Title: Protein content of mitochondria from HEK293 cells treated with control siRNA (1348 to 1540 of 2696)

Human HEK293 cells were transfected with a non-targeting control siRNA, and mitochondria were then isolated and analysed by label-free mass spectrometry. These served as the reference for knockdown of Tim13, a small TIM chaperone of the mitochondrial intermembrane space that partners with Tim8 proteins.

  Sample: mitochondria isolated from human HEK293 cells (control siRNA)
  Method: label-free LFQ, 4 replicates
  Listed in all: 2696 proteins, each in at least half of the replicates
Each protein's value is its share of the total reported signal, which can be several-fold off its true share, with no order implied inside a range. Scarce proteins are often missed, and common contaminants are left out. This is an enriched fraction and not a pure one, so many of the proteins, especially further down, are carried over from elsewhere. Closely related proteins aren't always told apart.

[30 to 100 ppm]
  Multidrug resistance-associated protein 1 (ABCC1)
  ATP-binding cassette sub-family E member 1 (ABCE1)
  ATP-binding cassette sub-family F member 1 (ABCF1)
  Acyl-CoA-binding domain-containing protein 5 (ACBD5)
  Acyl-CoA synthetase short-chain family member 3, mitochondrial (ACSS3)
  Alpha-centractin (ACTR1A)
  ADP-ribosylhydrolase ARH3 (ADPRS)
  Adenylosuccinate synthetase isozyme 2 (ADSS2)
  Aminoacyl tRNA synthase complex-interacting multifunctional protein 1 (AIMP1)
  Aminoacyl tRNA synthase complex-interacting multifunctional protein 2 (AIMP2)
  Ankyrin repeat and LEM domain-containing protein 2 (ANKLE2)
  Acidic leucine-rich nuclear phosphoprotein 32 family member B (ANP32B)
  AP-3 complex subunit delta-1 (AP3D1)
  Actin-related protein 2/3 complex subunit 3 (ARPC3)
  Endoplasmic reticulum transmembrane helix translocase (ATP13A1)
  Plasma membrane calcium-transporting ATPase 4 (ATP2B4)
  V-type proton ATPase subunit F (ATP6V1F)
  V-type proton ATPase subunit G 1 (ATP6V1G1)
  V-type proton ATPase subunit H (ATP6V1H)
  Methylglutaconyl-CoA hydratase, mitochondrial (AUH)
  Beta-1,4-glucuronyltransferase 1 (B4GAT1)
  BH3-interacting domain death agonist (BID)
  BolA-like protein 2 (BOLA2)
  BRI3-binding protein (BRI3BP)
  Multifunctional protein CAD (CAD)
  Caldesmon (CALD1)
  Caprin-1 (CAPRIN1)
  CD276 antigen (CD276)
  CD9 antigen (CD9)
  Phosphatidate cytidylyltransferase 2 (CDS2)
  Centrosomal protein of 55 kDa (CEP55)
  Choline dehydrogenase, mitochondrial (CHDH)
  Chitinase domain-containing protein 1 (CHID1)
  Cysteine and histidine-rich domain-containing protein 1 (CHORDC1)
  Chloride intracellular channel protein 1 (CLIC1)
  Chloride intracellular channel protein 4 (CLIC4)
  Clathrin interactor 1 (CLINT1)
  Lipid scramblase CLPTM1L (CLPTM1L)
  Cytochrome c oxidase assembly factor 5 (COA5)
  Bifunctional coenzyme A synthase (COASY)
  Cold shock domain-containing protein E1 (CSDE1)
  Casein kinase II subunit alpha (CSNK2A1/CSNK2A3)
  Cystatin-B (CSTB)
  Acyl-CoA-binding protein (DBI)
  Dephospho-CoA kinase domain-containing protein (DCAKD)
  D-dopachrome decarboxylase (DDT/DDTL)
  Probable ATP-dependent RNA helicase DDX6 (DDX6)
  Delta(24)-sterol reductase (DHCR24)
  ATP synthase subunit s, mitochondrial (DMAC2L)
  DnaJ homolog subfamily C member 3 (DNAJC3)
  DnaJ homolog subfamily C member 5 (DNAJC5)
  DnaJ homolog subfamily C member 9 (DNAJC9)
  Dynamin-1-like protein (DNM1L)
  116 kDa U5 small nuclear ribonucleoprotein component (EFTUD2)
  Eukaryotic translation initiation factor 2 subunit 3 (EIF2S3/EIF2S3B)
  Eukaryotic translation initiation factor 3 subunit C (EIF3C/EIF3CL)
  Eukaryotic translation initiation factor 3 subunit D (EIF3D)
  Eukaryotic translation initiation factor 3 subunit I (EIF3I)
  Eukaryotic translation initiation factor 4H (EIF4H)
  Very long chain fatty acid elongase 5 (ELOVL5)
  ER membrane protein complex subunit 4 (EMC4)
  Protein enabled homolog (ENAH)
  Erlin-1 (ERLIN1)
  Endoplasmic reticulum metallopeptidase 1 (ERMP1)
  Nuclease EXOG, mitochondrial (EXOG)
  Flap endonuclease 1 (FEN1)
  Fascin (FSCN1)
  Guanine nucleotide-binding protein subunit alpha-13 (GNA13)
  Golgi integral membrane protein 4 (GOLIM4)
  Golgi membrane protein 1 (GOLM1)
  Glypican-4 (GPC4)
  Beta-glucuronidase (GUSB)
  Histidine--tRNA ligase, cytoplasmic (HARS1)
  Heterogeneous nuclear ribonucleoprotein R (HNRNPR)
  Heat shock protein 105 kDa (HSPH1)
  Insulin-degrading enzyme (IDE)
  Cation-independent mannose-6-phosphate receptor (IGF2R)
  Inosine-5'-monophosphate dehydrogenase 2 (IMPDH2)
  Iron-sulfur cluster assembly 2 homolog, mitochondrial (ISCA2)
  Importin subunit alpha-7 (KPNA6/KPNA5)
  Galectin-3 (LGALS3)
  Lamin-B2 (LMNB2)
  Alpha-2-macroglobulin receptor-associated protein (LRPAP1)
  Leucine-rich repeat-containing protein 1 (LRRC1)
  Lipolysis-stimulated lipoprotein receptor (LSR)
  Cation-dependent mannose-6-phosphate receptor (M6PR)
  S-adenosylmethionine synthase isoform type-2 (MAT2A)
  Calcium uniporter regulatory subunit MCUb, mitochondrial (MCUB)
  LRP chaperone MESD (MESD)
  Ribosome assembly protein METTL17, mitochondrial (METTL17)
  Protein AF1q (MLLT11)
  Malonyl-CoA decarboxylase, mitochondrial (MLYCD)
  MAGUK p55 subfamily member 7 (MPP7)
  Large ribosomal subunit protein bL33m (MRPL33)
  Large ribosomal subunit protein bL34m (MRPL34)
  ATP synthase F(0) complex subunit a (MT-ATP6)
  NADH-ubiquinone oxidoreductase chain 4 (MT-ND4)
  Transcription termination factor 3, mitochondrial (MTERF3)
  Mitochondrial fission regulator 1-like (MTFR1L)
  Translation initiation factor IF-3, mitochondrial (MTIF3)
  Peptide chain release factor 1, mitochondrial (MTRF1)
  Matrix-remodeling-associated protein 7 (MXRA7)
  Alpha-N-acetylglucosaminidase (NAGLU)
  Alpha-soluble NSF attachment protein (NAPA)
  Nck-associated protein 1 (NCKAP1)
  Nucleolin (NCL)
  Nucleoporin NDC1 (NDC1)
  NADH dehydrogenase (ubiquinone) complex I, assembly factor 6 (NDUFAF6)
  NF-X1-type zinc finger protein NFXL1 (NFXL1)
  Omega-amidase NIT2 (NIT2)
  Nuclear pore complex protein Nup133 (NUP133)
  Nucleoporin NUP188 (NUP188)
  Nuclear pore complex protein Nup88 (NUP88)
  Oxysterol-binding protein 1 (OSBP)
  Polyadenylate-binding protein 4 (PABPC4)
  All trans-polyprenyl-diphosphate synthase PDSS2 (PDSS2)
  Phosphoribosylformylglycinamidine synthase (PFAS)
  ATP-dependent 6-phosphofructokinase, liver type (PFKL)
  Peptidyl-prolyl cis-trans isomerase NIMA-interacting 1 (PIN1)
  Plectin (PLEC)
  Procollagen-lysine,2-oxoglutarate 5-dioxygenase 2 (PLOD2)
  Purine nucleoside phosphorylase (PNP)
  Protein O-glucosyltransferase 3 (POGLUT3)
  Serine/threonine-protein phosphatase 5 (PPP5C)
  Pre-mRNA-processing-splicing factor 8 (PRPF8)
  PC4 and SFRS1-interacting protein (PSIP1)
  Proteasome subunit alpha type-5 (PSMA5)
  Prostaglandin reductase 3 (PTGR3)
  Receptor-type tyrosine-protein phosphatase F (PTPRF)
  Putative peptidyl-tRNA hydrolase PTRHD1 (PTRHD1)
  Queuine tRNA-ribosyltransferase accessory subunit 2 (QTRT2)
  Ras-related protein Rab-13 (RAB13)
  Ras-related protein Rab-5B (RAB5B)
  Ras-related protein Rab-8B (RAB8B)
  Ras-related protein Rap-1A (RAP1A)
  E3 ubiquitin-protein ligase RNF13 (RNF13)
  Large ribosomal subunit protein uL24 (RPL26)
  Large ribosomal subunit protein uL29 (RPL35)
  Large ribosomal subunit protein eL36 (RPL36)
  Small ribosomal subunit protein uS17 (RPS11)
  Small ribosomal subunit protein uS8 (RPS15A)
  RNA-splicing ligase RtcB homolog (RTCB)
  Protein S100-A10 (S100A10)
  Scaffold attachment factor B1 (SAFB)
  Serine--tRNA ligase, cytoplasmic (SARS1)
  Secretory carrier-associated membrane protein 1 (SCAMP1)
  Stearoyl-CoA desaturase (SCD)
  Sec1 family domain-containing protein 1 (SCFD1)
  Stromal cell-derived factor 2-like protein 1 (SDF2L1)
  Succinate dehydrogenase assembly factor 2, mitochondrial (SDHAF2)
  Signal peptidase complex catalytic subunit SEC11A (SEC11A)
  Septin-9 (SEPTIN9)
  S-phase kinase-associated protein 1 (SKP1)
  Mitochondrial carnitine/acylcarnitine carrier protein (SLC25A20)
  Mitochondrial 2-oxodicarboxylate carrier (SLC25A21)
  Long-chain fatty acid transport protein 2 (SLC27A2)
  Solute carrier family 2, facilitated glucose transporter member 1 (SLC2A1)
  Proton-coupled zinc antiporter SLC30A1 (SLC30A1)
  Slit homolog 2 protein (SLIT2)
  Structural maintenance of chromosomes protein 3 (SMC3)
  Sorting nexin-3 (SNX3)
  Kunitz-type protease inhibitor 2 (SPINT2)
  Protein spinster homolog 1 (SPNS1)
  Spectrin beta chain, non-erythrocytic 2 (SPTBN2)
  Stromal interaction molecule 1 (STIM1)
  E3 ubiquitin-protein ligase CHIP (STUB1)
  Syntaxin-8 (STX8)
  Serine/threonine-protein kinase TAO1 (TAOK1)
  Mitochondrial import inner membrane translocase subunit Tim10 B (TIMM10B)
  Calcium load-activated calcium channel (TMCO1)
  Transmembrane emp24 domain-containing protein 5 (TMED5)
  Transmembrane protein 126A (TMEM126A)
  Transmembrane protein 214 (TMEM214)
  Transmembrane protein 33 (TMEM33)
  Transmembrane protein 70, mitochondrial (TMEM70)
  Protein disulfide-isomerase TMX3 (TMX3)
  Transportin-1 (TNPO1)
  Torsin-1A-interacting protein 1 (TOR1AIP1)
  Tumor protein D54 (TPD52L2)
  Tropomyosin alpha-4 chain (TPM4)
  tRNA (guanine(10)-N(2))-methyltransferase TRMT11 (TRMT11)
  Pseudouridylate synthase TRUB2, mitochondrial (TRUB2)
  Tetraspanin-6 (TSPAN6)
  Tubulin beta-2B chain (TUBB2B/TUBB2A)
  Peroxisomal leader peptide-processing protease (TYSND1)
  NEDD8-conjugating enzyme Ubc12 (UBE2M)
  Regulator of nonsense transcripts 1 (UPF1)
  Ubiquitin carboxyl-terminal hydrolase 30 (USP30)
  Vesicle-associated membrane protein 2 (VAMP2)
  Vacuole membrane protein 1 (VMP1)
  Vacuolar protein sorting-associated protein 35 (VPS35)
  WD repeat-containing protein 1 (WDR1)
  14-3-3 protein eta (YWHAH)